# NACHT, LRR and PYD domains-containing protein 9B (Nlrp9b), Mus musculus

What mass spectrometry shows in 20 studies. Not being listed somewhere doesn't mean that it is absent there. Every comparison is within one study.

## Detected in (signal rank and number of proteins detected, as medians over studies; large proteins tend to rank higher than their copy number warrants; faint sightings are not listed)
- late 2-cell embryo  rank 70 of 5200 (2 studies, 56 to 83)
- late 1-cell embryo  rank 74 of 5200 (2 studies, 66 to 83)
- MII oocytes  rank 66 of 3800 (4 studies, 56 to 120)
- metaphase II oocytes  rank 44 of 1600 (1 study)
- morula  rank 56 of 2400 (4 studies, 40 to 270)
- 8-cell embryo  rank 51 of 1900 (4 studies, 39 to 61)
- germinal vesicle oocytes  rank 72 of 3800 (2 studies, 50 to 94)
- 2-cell embryo  rank 52 of 1800 (2 studies, 43 to 62)
- 4-cell embryo  rank 54 of 1700 (4 studies, 40 to 76)
- blastocyst  rank 81 of 3100 (4 studies, 72 to 450)
- 1-cell embryo  rank 69 of 2000 (2 studies, 48 to 90)
- full-grown oocytes  rank 96 of 3200 (2 studies, 82 to 110)
- oocytes  rank 76 of 1700 (8 studies, middle half 60 to 79)
- oocytes and preimplantation embryos  rank 140 of 2600 (1 study)
- mini-oocytes  rank 1300 of 6000 (1 study)
- ovary  rank 5200 of 7900 (1 study)

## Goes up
- oocytes isolated from mouse ovaries; postnatal day 5 vs day 2: 8.1x (n=6)
- oocytes isolated from mouse ovaries; postnatal day 10 vs day 5: 4.9x (n=6)
- oocytes isolated from mouse ovaries; postnatal day 15 vs day 10: 2.5x (n=6)

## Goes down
- blastocysts from C57BL/6J female x PWK/PhJ male mice, cultured in vitro from 8-cell embryos vs full-grown oocytes of C57BL/6J female mice; blastocyst vs full-grown oocyte: 7.2x (n=2)
- oocyte-like cells (mini-oocytes) induced in culture from mouse embryonic stem cells vs fully grown oocytes collected from ovaries of mice; 4F mini-oocytes (day 21) vs in vivo fully grown oocytes: 27x (n=3)
- oocyte-like cells (mini-oocytes) induced in culture from mouse embryonic stem cells vs fully grown oocytes collected from ovaries of mice; 8F mini-oocytes (day 21) vs in vivo fully grown oocytes: 18x (n=3)